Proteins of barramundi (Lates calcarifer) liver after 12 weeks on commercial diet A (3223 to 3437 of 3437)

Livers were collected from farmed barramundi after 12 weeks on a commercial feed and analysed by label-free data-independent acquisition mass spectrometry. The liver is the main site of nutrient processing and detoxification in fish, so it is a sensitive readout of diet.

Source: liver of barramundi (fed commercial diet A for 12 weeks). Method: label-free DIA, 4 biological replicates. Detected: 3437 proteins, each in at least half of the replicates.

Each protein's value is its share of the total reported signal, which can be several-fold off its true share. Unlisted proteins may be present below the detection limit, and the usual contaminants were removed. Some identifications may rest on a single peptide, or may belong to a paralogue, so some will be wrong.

{"id": "LOC108890849", "protein": "non-specific serine/threonine protein kinase (EC 2.7.11.1)", "abundance (ppm)": 3.8}
{"id": "ADA2", "protein": "adenosine deaminase (EC 3.5.4.4)", "abundance (ppm)": 3.8}
{"id": "A0A4W6FNW9", "protein": "AB hydrolase-1 domain-containing protein", "abundance (ppm)": 3.8}
{"id": "CAMK1", "protein": "Calcium/calmodulin-dependent protein kinase Ib", "abundance (ppm)": 3.7}
{"id": "RAB35", "protein": "Ras-related protein Rab-35 (EC 3.6.5.2)", "abundance (ppm)": 3.7}
{"id": "PALLD", "protein": "Palladin", "abundance (ppm)": 3.7}
{"id": "AARS2", "protein": "Alanine--tRNA ligase (EC 6.1.1.7)", "abundance (ppm)": 3.7}
{"id": "MPP1", "protein": "55 kDa erythrocyte membrane protein (Membrane protein, palmitoylated 1)", "abundance (ppm)": 3.7}
{"id": "mgst3a", "protein": "Glutathione S-transferase 3, mitochondrial (EC 4.4.1.20) (Glutathione peroxidase MGST3) (LTC4 synthase MGST3)", "abundance (ppm)": 3.7}
{"id": "GGACT", "protein": "Gamma-glutamylaminecyclotransferase (EC 4.3.2.8)", "abundance (ppm)": 3.7}
{"id": "MYADM", "protein": "Myeloid associated differentiation marker b (Myeloid-associated differentiation marker homolog)", "abundance (ppm)": 3.7}
{"id": "si:ch211-198a12.6", "protein": "Si:ch211-198a12.6 (Zinc finger protein 883)", "abundance (ppm)": 3.7}
{"id": "A0A4W6BP75", "protein": "Tyrosine-protein phosphatase non-receptor type 9 (EC 3.1.3.48)", "abundance (ppm)": 3.7}
{"id": "USP46", "protein": "Ubiquitin carboxyl-terminal hydrolase 46 (EC 3.4.19.12) (Deubiquitinating enzyme 46) (Ubiquitin thioesterase 46) (Ubiquitin-specific-processing protease 46)", "abundance (ppm)": 3.6}
{"id": "A0A4W6G3L9", "protein": "Scaffold attachment factor B", "abundance (ppm)": 3.6}
{"id": "LOC108895425", "protein": "trypsin (EC 3.4.21.4)", "abundance (ppm)": 3.6}
{"id": "TRAPPC11", "protein": "Trafficking protein particle complex subunit 11", "abundance (ppm)": 3.6}
{"id": "LOC108874995", "protein": "Poly [ADP-ribose] polymerase", "abundance (ppm)": 3.5}
{"id": "A0A4W6DFL5", "protein": "POM121 transmembrane nucleoporin", "abundance (ppm)": 3.5}
{"id": "ZBTB20", "protein": "Zinc finger and BTB domain containing 20", "abundance (ppm)": 3.5}
{"id": "A0A4W6DVW1", "protein": "Protein N-terminal glutamine amidohydrolase (EC 3.5.1.122) (Protein NH2-terminal glutamine deamidase)", "abundance (ppm)": 3.5}
{"id": "CCDC124", "protein": "Coiled-coil domain containing 124 (Coiled-coil domain-containing protein 124)", "abundance (ppm)": 3.5}
{"id": "A0A4W6CMM5", "protein": "A kinase (PRKA) anchor protein 12b", "abundance (ppm)": 3.5}
{"id": "A0A4W6DU66", "protein": "Filamin A", "abundance (ppm)": 3.5}
{"id": "NCSTN", "protein": "Nicastrin", "abundance (ppm)": 3.5}
{"id": "nmrk1", "protein": "Nicotinamide riboside kinase 1", "abundance (ppm)": 3.5}
{"id": "NDUFA6", "protein": "NADH dehydrogenase [ubiquinone] 1 alpha subcomplex subunit 6", "abundance (ppm)": 3.5}
{"id": "ITGA9", "protein": "Integrin, alpha 9", "abundance (ppm)": 3.5}
{"id": "A0A4W6G6R6", "protein": "Drebrin 1", "abundance (ppm)": 3.5}
{"id": "adamtsl4", "protein": "Thrombospondin type-1 domain-containing protein 4", "abundance (ppm)": 3.5}
{"id": "zgc:194242", "protein": "Uncharacterized methyltransferase YdaC", "abundance (ppm)": 3.5}
{"id": "A0A4W6EV43", "protein": "MIA SH3 domain ER export factor 3", "abundance (ppm)": 3.5}
{"id": "A0A4W6D8X2", "protein": "Family with sequence similarity 234 member A", "abundance (ppm)": 3.5}
{"id": "A0A4W6DIM3", "protein": "Retinoic acid receptor RXR (Nuclear receptor subfamily 2 group B member)", "abundance (ppm)": 3.4}
{"id": "PPP1R8", "protein": "Nuclear inhibitor of protein phosphatase 1 (Protein phosphatase 1 regulatory inhibitor subunit 8)", "abundance (ppm)": 3.4}
{"id": "ELP3", "protein": "Elongator complex protein 3 (EC 2.3.1.-)", "abundance (ppm)": 3.4}
{"id": "DNAJC8", "protein": "DnaJ homolog subfamily C member 8", "abundance (ppm)": 3.4}
{"id": "PEA15", "protein": "Astrocytic phosphoprotein PEA-15 (15 kDa phosphoprotein enriched in astrocytes)", "abundance (ppm)": 3.3}
{"id": "SMU1", "protein": "WD40 repeat-containing protein SMU1 (Smu-1 suppressor of mec-8 and unc-52 protein homolog)", "abundance (ppm)": 3.3}
{"id": "mpzl1l", "protein": "Myelin protein zero-like 1 like", "abundance (ppm)": 3.3}
{"id": "A0A4W6E492", "protein": "Carboxylic ester hydrolase (EC 3.1.1.-)", "abundance (ppm)": 3.3}
{"id": "FRYL", "protein": "Furry homolog, like", "abundance (ppm)": 3.3}
{"id": "THOC2", "protein": "THO complex subunit 2", "abundance (ppm)": 3.2}
{"id": "spp2", "protein": "Secreted phosphoprotein 24 (Secreted phosphoprotein 2)", "abundance (ppm)": 3.2}
{"id": "NAPEPLD", "protein": "N-acyl-phosphatidylethanolamine-hydrolyzing phospholipase D (EC 3.1.4.54)", "abundance (ppm)": 3.2}
{"id": "IGFBP2", "protein": "Insulin-like growth factor binding protein 2b", "abundance (ppm)": 3.2}
{"id": "LOC108883044", "protein": "Pulmonary surfactant-associated protein D", "abundance (ppm)": 3.2}
{"id": "TBC1D13", "protein": "TBC1 domain family member 13", "abundance (ppm)": 3.1}
{"id": "SCAMP3", "protein": "Secretory carrier-associated membrane protein (Secretory carrier membrane protein)", "abundance (ppm)": 3.1}
{"id": "WDR11", "protein": "WD repeat-containing protein 11", "abundance (ppm)": 3.1}
{"id": "EFEMP1", "protein": "EGF containing fibulin extracellular matrix protein 1 (EGF-containing fibulin-like extracellular matrix protein 1)", "abundance (ppm)": 3.1}
{"id": "A0A4W6GCP4", "protein": "Guanine nucleotide-binding protein subunit alpha", "abundance (ppm)": 3.1}
{"id": "plvapa", "protein": "Plasmalemma vesicle associated protein a", "abundance (ppm)": 3.1}
{"id": "SGPP1", "protein": "Sphingosine-1-phosphate phosphatase 1", "abundance (ppm)": 3.1}
{"id": "MECR", "protein": "Enoyl-[acyl-carrier-protein] reductase, mitochondrial (EC 1.3.1.104) (2-enoyl thioester reductase)", "abundance (ppm)": 3.1}
{"id": "COPS5", "protein": "COP9 signalosome complex subunit 5", "abundance (ppm)": 3.1}
{"id": "trafd1", "protein": "TRAF-type zinc finger domain-containing protein 1", "abundance (ppm)": 3}
{"id": "A0A4W6CIG9", "protein": "CD2 antigen cytoplasmic tail-binding protein 2", "abundance (ppm)": 3}
{"id": "A0A4W6CS80", "protein": "Natterin-3-like", "abundance (ppm)": 3}
{"id": "CLTB", "protein": "Clathrin light chain", "abundance (ppm)": 3}
{"id": "RMC1", "protein": "Regulator of MON1-CCZ1", "abundance (ppm)": 2.9}
{"id": "TRNT1", "protein": "tRNA nucleotidyl transferase, CCA-adding, 1", "abundance (ppm)": 2.9}
{"id": "A0A4W6DEL8", "protein": "C2 domain-containing protein", "abundance (ppm)": 2.9}
{"id": "ITPR2", "protein": "Inositol 1,4,5-trisphosphate receptor", "abundance (ppm)": 2.9}
{"id": "TRIM44", "protein": "Tripartite motif containing 44 (Tripartite motif-containing protein 44)", "abundance (ppm)": 2.8}
{"id": "PPP6R3", "protein": "Protein phosphatase 6, regulatory subunit 3", "abundance (ppm)": 2.8}
{"id": "SUGT1", "protein": "Protein SGT1 homolog isoform X1 (SGT1 homolog, MIS12 kinetochore complex assembly cochaperone)", "abundance (ppm)": 2.8}
{"id": "A0A4W6EFB4", "protein": "Transmembrane 9 superfamily member", "abundance (ppm)": 2.8}
{"id": "TBC1D2B", "protein": "TBC1 domain family member 2B (TBC1 domain family, member 2B)", "abundance (ppm)": 2.7}
{"id": "UTP25", "protein": "U3 small nucleolar RNA-associated protein 25 homolog (UTP25 small subunit processor component)", "abundance (ppm)": 2.7}
{"id": "WDR26", "protein": "WD repeat-containing protein 26", "abundance (ppm)": 2.6}
{"id": "A0A4W6BQH7", "protein": "F5/8 type C domain-containing protein", "abundance (ppm)": 2.6}
{"id": "igsf8", "protein": "Immunoglobulin superfamily, member 8", "abundance (ppm)": 2.6}
{"id": "SCARB1", "protein": "Scavenger receptor class B member 1 (SR-BI)", "abundance (ppm)": 2.6}
{"id": "HNRNPA0", "protein": "Heterogeneous nuclear ribonucleoprotein A0", "abundance (ppm)": 2.5}
{"id": "EPB41L5", "protein": "Erythrocyte membrane protein band 4.1 like 5", "abundance (ppm)": 2.5}
{"id": "ACBD6", "protein": "Acyl-CoA-binding domain-containing protein 6", "abundance (ppm)": 2.5}
{"id": "pnn", "protein": "Pinin", "abundance (ppm)": 2.5}
{"id": "DENND2D", "protein": "DENN/MADD domain containing 2Da", "abundance (ppm)": 2.5}
{"id": "A0A4W6BIE8", "protein": "D-glutamate cyclase", "abundance (ppm)": 2.5}
{"id": "RHOT2", "protein": "Mitochondrial Rho GTPase (EC 3.6.5.-)", "abundance (ppm)": 2.5}
{"id": "A0A4W6CAV9", "protein": "NACHT domain-containing protein", "abundance (ppm)": 2.5}
{"id": "TBCD", "protein": "Tubulin-specific chaperone D (Beta-tubulin cofactor D) (Tubulin-folding cofactor D)", "abundance (ppm)": 2.4}
{"id": "A0A4W6D1F3", "protein": "Rho GTPase-activating protein 15 (ArhGAP15) (Rho-type GTPase-activating protein 15)", "abundance (ppm)": 2.4}
{"id": "A0A4W6D7B4", "protein": "von Willebrand factor", "abundance (ppm)": 2.4}
{"id": "PNP", "protein": "Purine nucleoside phosphorylase (EC 2.4.2.1) (Inosine-guanosine phosphorylase)", "abundance (ppm)": 2.4}
{"id": "KCMF1", "protein": "E3 ubiquitin-protein ligase KCMF1 (Potassium channel modulatory factor 1)", "abundance (ppm)": 2.4}
{"id": "RPF2", "protein": "Ribosome production factor 2 homolog (Ribosome biogenesis protein RPF2 homolog)", "abundance (ppm)": 2.4}
{"id": "FBXL20", "protein": "F-box/LRR-repeat protein 20 (F-box and leucine-rich repeat protein 20)", "abundance (ppm)": 2.4}
{"id": "DNAJC5", "protein": "DnaJ homolog subfamily C member 5 (Cysteine string protein)", "abundance (ppm)": 2.4}
{"id": "A0A4W6BPZ4", "protein": "Zinc transporter ZIP9 (ZIP-9) (Solute carrier family 39 member 9) (Zrt- and Irt-like protein 9)", "abundance (ppm)": 2.3}
{"id": "A0A4W6FNH0", "protein": "C-type lectin domain-containing protein", "abundance (ppm)": 2.3}
{"id": "NOB1", "protein": "RNA-binding protein NOB1", "abundance (ppm)": 2.3}
{"id": "UBXN6", "protein": "UBX domain protein 6", "abundance (ppm)": 2.3}
{"id": "METAP2", "protein": "Methionine aminopeptidase 2 (MAP 2) (MetAP 2) (EC 3.4.11.18) (Initiation factor 2-associated 67 kDa glycoprotein) (Peptidase M) (p67) (p67eIF2)", "abundance (ppm)": 2.3}
{"id": "A0A4W6DZ60", "protein": "PARP catalytic domain-containing protein", "abundance (ppm)": 2.3}
{"id": "LOC108887924", "protein": "long-chain-fatty-acid--CoA ligase (EC 6.2.1.3) (Long-chain-fatty-acid--CoA ligase)", "abundance (ppm)": 2.3}
{"id": "marcksl1a", "protein": "MARCKS-like 1a (MARCKS-related protein 1-A)", "abundance (ppm)": 2.3}
{"id": "PLD1", "protein": "Phospholipase (EC 3.1.4.4)", "abundance (ppm)": 2.3}
{"id": "PEX6", "protein": "Peroxisomal biogenesis factor 6", "abundance (ppm)": 2.3}
{"id": "LOC108885859", "protein": "Ig-like domain-containing protein", "abundance (ppm)": 2.2}
{"id": "ATXN1", "protein": "Ataxin-1a", "abundance (ppm)": 2.2}
{"id": "GRIPAP1", "protein": "GRIP1 associated protein 1", "abundance (ppm)": 2.2}
{"id": "NFX1", "protein": "Transcriptional repressor NF-X1 (Nuclear transcription factor, X box-binding protein 1)", "abundance (ppm)": 2.2}
{"id": "BLTP3B", "protein": "Bridge-like lipid transfer protein family member 3B", "abundance (ppm)": 2.2}
{"id": "acin1b", "protein": "Apoptotic chromatin condensation inducer 1b", "abundance (ppm)": 2.2}
{"id": "mrc1b", "protein": "Macrophage mannose receptor 1b (Mannose receptor, C type 1b)", "abundance (ppm)": 2.2}
{"id": "MMP16", "protein": "Matrix metallopeptidase 16", "abundance (ppm)": 2.2}
{"id": "bag1", "protein": "BAG family molecular chaperone regulator 1", "abundance (ppm)": 2.2}
{"id": "PURA", "protein": "Purine-rich element binding protein Ab (Transcriptional activator protein Pur-alpha)", "abundance (ppm)": 2.2}
{"id": "LOC108897765", "protein": "CD59 glycoprotein", "abundance (ppm)": 2.2}
{"id": "LOC108879032", "protein": "Flavin-containing monooxygenase (EC 1.-.-.-)", "abundance (ppm)": 2.1}
{"id": "ACSL3", "protein": "long-chain-fatty-acid--CoA ligase", "abundance (ppm)": 2.1}
{"id": "CUL4A", "protein": "Cullin-4A", "abundance (ppm)": 2.1}
{"id": "ATP2A3", "protein": "Calcium-transporting ATPase (EC 7.2.2.10)", "abundance (ppm)": 2}
{"id": "PTPN3", "protein": "protein-tyrosine-phosphatase (EC 3.1.3.48)", "abundance (ppm)": 2}
{"id": "UPF3B", "protein": "Regulator of nonsense transcripts 3B (UPF3B regulator of nonsense mediated mRNA decay)", "abundance (ppm)": 2}
{"id": "LOC108885251", "protein": "Gap junction protein", "abundance (ppm)": 2}
{"id": "THAP11", "protein": "THAP domain-containing protein 11", "abundance (ppm)": 2}
{"id": "A0A4W6BKH9", "protein": "Poly(ADP-ribose) polymerase family member 10", "abundance (ppm)": 1.9}
{"id": "eva1ba", "protein": "Eva-1 homolog Ba", "abundance (ppm)": 1.9}
{"id": "ROBO1", "protein": "Roundabout, axon guidance receptor, homolog 1 (Drosophila)", "abundance (ppm)": 1.9}
{"id": "A0A4W6FC45", "protein": "Chloride channel CLIC-like protein 1", "abundance (ppm)": 1.9}
{"id": "DCAF8", "protein": "DDB1 and CUL4 associated factor 8 (DDB1- and CUL4-associated factor 8)", "abundance (ppm)": 1.9}
{"id": "PAFAH1B2", "protein": "Platelet-activating factor acetylhydrolase IB subunit alpha2 (EC 3.1.1.47) (PAF acetylhydrolase 30 kDa subunit) (PAF-AH subunit beta)", "abundance (ppm)": 1.9}
{"id": "A0A4W6CNS2", "protein": "Cytidine deaminase (EC 3.5.4.5) (Cytidine aminohydrolase)", "abundance (ppm)": 1.9}
{"id": "dtnba", "protein": "Dystrobrevin", "abundance (ppm)": 1.8}
{"id": "SKIC2", "protein": "SKI2 subunit of superkiller complex", "abundance (ppm)": 1.8}
{"id": "A0A4W6BKL3", "protein": "Selenoprotein T", "abundance (ppm)": 1.8}
{"id": "HECTD3", "protein": "HECT domain containing 3", "abundance (ppm)": 1.8}
{"id": "trim65", "protein": "Tripartite motif containing 65 (Tripartite motif-containing protein 65)", "abundance (ppm)": 1.8}
{"id": "A0A4W6CSZ1", "protein": "Tripartite motif-containing protein 16-like", "abundance (ppm)": 1.8}
{"id": "LOC108885205", "protein": "Uncharacterized protein LOC108885205 isoform X1", "abundance (ppm)": 1.7}
{"id": "MBLAC1", "protein": "Metallo-beta-lactamase domain-containing protein 1 (Endoribonuclease MBLAC1)", "abundance (ppm)": 1.7}
{"id": "TRAPPC5", "protein": "Trafficking protein particle complex subunit 5", "abundance (ppm)": 1.7}
{"id": "GAA", "protein": "Lysosomal alpha-glucosidase (Acid maltase)", "abundance (ppm)": 1.7}
{"id": "A0A4W6D8U5", "protein": "Microfibril associated protein 5", "abundance (ppm)": 1.7}
{"id": "LOC108882168", "protein": "Actin nucleation-promoting factor WAS isoform X1", "abundance (ppm)": 1.7}
{"id": "POLR1A", "protein": "DNA-directed RNA polymerase", "abundance (ppm)": 1.7}
{"id": "BMP1", "protein": "Metalloendopeptidase (EC 3.4.24.-)", "abundance (ppm)": 1.6}
{"id": "zc3h14", "protein": "Zinc finger CCCH domain-containing protein 14", "abundance (ppm)": 1.6}
{"id": "VPS37A", "protein": "VPS37A subunit of ESCRT-I (Vacuolar protein sorting-associated protein 37A isoform X1)", "abundance (ppm)": 1.6}
{"id": "SBF1", "protein": "SET binding factor 1", "abundance (ppm)": 1.6}
{"id": "SPAG9", "protein": "C-Jun-amino-terminal kinase-interacting protein 4", "abundance (ppm)": 1.5}
{"id": "LOC108895550", "protein": "OTU deubiquitinase 6B", "abundance (ppm)": 1.5}
{"id": "PLCB4", "protein": "1-phosphatidylinositol 4,5-bisphosphate phosphodiesterase (EC 3.1.4.11)", "abundance (ppm)": 1.5}
{"id": "UBE2Z", "protein": "Ubiquitin-conjugating enzyme E2 Z (EC 2.3.2.23) (E2 ubiquitin-conjugating enzyme Z) (Ubiquitin carrier protein Z) (Ubiquitin-protein ligase Z)", "abundance (ppm)": 1.5}
{"id": "PGAM2", "protein": "Phosphoglycerate mutase (EC 5.4.2.11) (EC 5.4.2.4)", "abundance (ppm)": 1.5}
{"id": "ARAP1", "protein": "Arf-GAP with Rho-GAP domain, ANK repeat and PH domain-containing protein 1 isoform X3 (ArfGAP with RhoGAP domain, ankyrin repeat and PH domain 1)", "abundance (ppm)": 1.4}
{"id": "LEMD3", "protein": "Inner nuclear membrane protein Man1 (LEM domain-containing protein 3)", "abundance (ppm)": 1.3}
{"id": "LOC108898488", "protein": "Cytosolic phospholipase A2 gamma isoform X1", "abundance (ppm)": 1.3}
{"id": "COA7", "protein": "Cytochrome c oxidase assembly factor 7", "abundance (ppm)": 1.3}
{"id": "PPP1R11", "protein": "E3 ubiquitin-protein ligase PPP1R11 (Protein phosphatase 1 regulatory subunit 11)", "abundance (ppm)": 1.3}
{"id": "marcksl1b", "protein": "MARCKS-like 1b", "abundance (ppm)": 1.3}
{"id": "AP1G2", "protein": "AP-1 complex subunit gamma", "abundance (ppm)": 1.3}
{"id": "RAB3GAP1", "protein": "Rab3 GTPase-activating protein catalytic subunit", "abundance (ppm)": 1.2}
{"id": "A0A4W6CB62", "protein": "Cadherin 2, type 1, N-cadherin (neuronal)", "abundance (ppm)": 1.1}
{"id": "MPRIP", "protein": "Myosin phosphatase Rho interacting protein", "abundance (ppm)": 1.1}
{"id": "ZC3H15", "protein": "Zinc finger CCCH domain-containing protein 15", "abundance (ppm)": 1.1}
{"id": "A0A4W6BR06", "protein": "1-phosphatidylinositol 4-kinase (EC 2.7.1.67)", "abundance (ppm)": 1.1}
{"id": "STAU1", "protein": "Double-stranded RNA-binding protein Staufen homolog 1", "abundance (ppm)": 1.1}
{"id": "NIFK", "protein": "MKI67 FHA domain-interacting nucleolar phosphoprotein (Nucleolar protein interacting with the FHA domain of MKI67)", "abundance (ppm)": 1.1}
{"id": "A0A4W6G787", "protein": "Beta-microseminoprotein", "abundance (ppm)": 1.1}
{"id": "MEPCE", "protein": "RNA methyltransferase (EC 2.1.1.-)", "abundance (ppm)": 1}
{"id": "ZCCHC17", "protein": "Zinc finger CCHC domain-containing protein 17 (Nucleolar protein of 40 kDa) (Putative S1 RNA-binding domain protein)", "abundance (ppm)": 1}
{"id": "luc7l3", "protein": "Luc7-like protein 3", "abundance (ppm)": 1}
{"id": "PPM1G", "protein": "Protein phosphatase 1G (EC 3.1.3.16)", "abundance (ppm)": 1}
{"id": "PRRC2B", "protein": "Proline rich coiled-coil 2B (Protein PRRC2B isoform X1)", "abundance (ppm)": 1}
{"id": "ctu2", "protein": "Cytoplasmic tRNA 2-thiolation protein 2", "abundance (ppm)": 0.99}
{"id": "TNPO3", "protein": "Transportin-3", "abundance (ppm)": 0.99}
{"id": "PDLIM7", "protein": "PDZ and LIM domain protein 7", "abundance (ppm)": 0.97}
{"id": "IK", "protein": "IK cytokine", "abundance (ppm)": 0.97}
{"id": "MRPS11", "protein": "Small ribosomal subunit protein uS11m (28S ribosomal protein S11, mitochondrial)", "abundance (ppm)": 0.96}
{"id": "LARP4", "protein": "La ribonucleoprotein 4Aa", "abundance (ppm)": 0.95}
{"id": "atxn1l", "protein": "Ataxin-1-like", "abundance (ppm)": 0.95}
{"id": "LZIC", "protein": "Leucine zipper and CTNNBIP1 domain containing", "abundance (ppm)": 0.95}
{"id": "foxa3", "protein": "Forkhead box A3 (Hepatocyte nuclear factor 3-gamma)", "abundance (ppm)": 0.94}
{"id": "C1GALT1C1L", "protein": "C1GALT1-specific chaperone 1", "abundance (ppm)": 0.93}
{"id": "LOC108898497", "protein": "SWI/SNF-related matrix-associated actin-dependent regulator of chromatin subfamily E member 1 (BRG1-associated factor 57)", "abundance (ppm)": 0.88}
{"id": "A0A4W6CF01", "protein": "Ig-like domain-containing protein", "abundance (ppm)": 0.86}
{"id": "HEATR5B", "protein": "HEAT repeat-containing protein 5B", "abundance (ppm)": 0.86}
{"id": "BAG3", "protein": "BAG family molecular chaperone regulator 3 (BCL2 associated athanogene 3)", "abundance (ppm)": 0.84}
{"id": "A0A4W6E5X1", "protein": "Carnitine O-acetyltransferase b", "abundance (ppm)": 0.82}
{"id": "rgs14b", "protein": "Regulator of G protein signaling 14a", "abundance (ppm)": 0.79}
{"id": "GGPS1", "protein": "Geranylgeranyl pyrophosphate synthase", "abundance (ppm)": 0.73}
{"id": "SRRT", "protein": "Serrate RNA effector molecule homolog (Arabidopsis)", "abundance (ppm)": 0.72}
{"id": "PPL", "protein": "Periplakin", "abundance (ppm)": 0.72}
{"id": "si:dkey-12j5.1", "protein": "Si:dkey-12j5.1", "abundance (ppm)": 0.72}
{"id": "ILF3", "protein": "Interleukin enhancer binding factor 3b", "abundance (ppm)": 0.67}
{"id": "rnf8", "protein": "E3 ubiquitin-protein ligase CHFR", "abundance (ppm)": 0.62}
{"id": "A0A4W6EC41", "protein": "DDHD domain-containing protein", "abundance (ppm)": 0.58}
{"id": "NR2C2AP", "protein": "Nuclear receptor 2C2-associated protein", "abundance (ppm)": 0.56}
{"id": "DPEP1", "protein": "Dipeptidase (EC 3.4.13.19)", "abundance (ppm)": 0.55}
{"id": "TRMT1L", "protein": "TRMT1-like protein", "abundance (ppm)": 0.5}
{"id": "FAM136A", "protein": "Protein FAM136A", "abundance (ppm)": 0.47}
{"id": "LOC108887673", "protein": "Uncharacterized protein C1orf131 homolog isoform X1", "abundance (ppm)": 0.46}
{"id": "RSPRY1", "protein": "RING finger and SPRY domain-containing protein 1 (Ring finger and SPRY domain containing 1)", "abundance (ppm)": 0.45}
{"id": "SSBP1", "protein": "Single-stranded DNA binding protein 1 (Single-stranded DNA-binding protein, mitochondrial)", "abundance (ppm)": 0.44}
{"id": "A0A4W6D4V3", "protein": "SHANK-associated RH domain interacting protein", "abundance (ppm)": 0.44}
{"id": "A0A4W6CML9", "protein": "Tyrosine-protein phosphatase non-receptor type 12 (EC 3.1.3.48)", "abundance (ppm)": 0.44}
{"id": "RAPH1", "protein": "Ras association (RalGDS/AF-6) and pleckstrin homology domains 1b (Ras-associated and pleckstrin homology domains-containing protein 1b isoform X2)", "abundance (ppm)": 0.43}
{"id": "SOX6", "protein": "Transcription factor SOX-6 isoform X1", "abundance (ppm)": 0.42}
{"id": "A0A4W6C9E1", "protein": "Uncharacterized protein", "abundance (ppm)": 0.4}
{"id": "akap8l", "protein": "A kinase (PRKA) anchor protein 8-like (A-kinase anchor protein 8-like)", "abundance (ppm)": 0.39}
{"id": "pnisr", "protein": "Arginine/serine-rich protein PNISR", "abundance (ppm)": 0.38}
{"id": "SMARCA1", "protein": "SNF2 related chromatin remodeling ATPase 5", "abundance (ppm)": 0.37}
{"id": "ATXN7", "protein": "Ataxin 7", "abundance (ppm)": 0.34}
{"id": "LOC108876348", "protein": "Peptidase inhibitor 16", "abundance (ppm)": 0.34}
{"id": "THBS1", "protein": "Thrombospondin-1 (Glycoprotein G)", "abundance (ppm)": 0.33}
{"id": "AFAP1L2", "protein": "Actin filament-associated protein 1-like 2", "abundance (ppm)": 0.29}
{"id": "SLC6A4", "protein": "Transporter", "abundance (ppm)": 0.26}
{"id": "SLC12A7", "protein": "Solute carrier family 12 member 7", "abundance (ppm)": 0.24}
{"id": "A0A4W6CD68", "protein": "Growth hormone receptor", "abundance (ppm)": 0.2}
{"id": "A0A4W6E4S6", "protein": "NF-kappa-B essential modulator (IkB kinase-associated protein 1) (Inhibitor of nuclear factor kappa-B kinase subunit gamma) (NF-kappa-B essential modifier)", "abundance (ppm)": 0.094}
{"id": "GPATCH8", "protein": "G patch domain containing 8 (G patch domain-containing protein 8 isoform X1)", "abundance (ppm)": 0.058}